## Tcp-1eta – T-complex protein 1 subunit eta, Drosophila melanogaster

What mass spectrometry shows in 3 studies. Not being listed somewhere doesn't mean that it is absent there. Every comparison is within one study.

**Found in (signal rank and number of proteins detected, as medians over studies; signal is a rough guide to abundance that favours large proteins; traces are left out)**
• whole body [rank 240 of 3100 (1 study)]
• male accessory gland [rank 710 of 1500 (1 study)]
• female reproductive tract [rank 930 of 1700 (1 study)]

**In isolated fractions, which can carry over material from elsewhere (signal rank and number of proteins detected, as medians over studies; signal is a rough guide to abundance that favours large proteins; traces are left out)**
• L2-4 cells, membranes [rank 150 of 3900 (1 study)]
• L2-4 cells, cytoplasm [rank 160 of 3300 (1 study)]
• L2-4 cells, soluble nuclear extract [rank 180 of 3800 (1 study)]
• L2-4 cells, chromatin [rank 250 of 3400 (1 study)]
• L2-4 cells, final pellet [rank 590 of 3300 (1 study)]